**NAPRT – Nicotinate phosphoribosyltransferase, Equus caballus [F7CTR2]**

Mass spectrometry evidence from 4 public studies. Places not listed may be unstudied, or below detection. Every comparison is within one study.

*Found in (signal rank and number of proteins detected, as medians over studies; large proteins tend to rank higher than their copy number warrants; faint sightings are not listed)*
left atrium — #1500 of 3100 (3 studies, 1400 to 2100)
left ventricle — #1700 of 3600 (2 studies, 1300 to 2000)
right atrium — #1800 of 3900 (2 studies, 1500 to 2000)
right ventricle — #2100 of 4600 (1 study)
common digital extensor tendon — #2600 of 3800 (1 study)
deep digital flexor tendon — #2700 of 3900 (1 study)
superficial digital flexor tendon — #2900 of 4600 (1 study)